# Enterococcus faecalis Methionyl-tRNA formyltransferase (fmt) [Q82ZD8]

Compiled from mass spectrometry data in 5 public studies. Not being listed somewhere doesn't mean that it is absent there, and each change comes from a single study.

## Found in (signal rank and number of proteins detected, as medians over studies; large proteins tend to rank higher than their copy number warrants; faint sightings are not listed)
cultured cells | #260 of 1700 (3 studies, 220 to 780)
biofilm (Proteus mirabilis with Enterococcus faecalis) | #940 of 5000 (1 study)

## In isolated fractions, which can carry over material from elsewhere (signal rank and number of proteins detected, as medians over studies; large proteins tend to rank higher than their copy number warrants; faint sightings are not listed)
cultured cells, soluble fraction | #270 of 1500 (1 study)